AKT3 (non-specific serine/threonine protein kinase), Sus scrofa

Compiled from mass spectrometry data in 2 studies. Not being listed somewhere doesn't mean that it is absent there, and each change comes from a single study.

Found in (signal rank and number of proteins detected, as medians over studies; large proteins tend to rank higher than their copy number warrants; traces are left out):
  cerebral cortex; #1700 of 4600 (1 study)
  caudate nucleus; #2000 of 5100 (1 study)
  pituitary gland; #3200 of 6400 (1 study)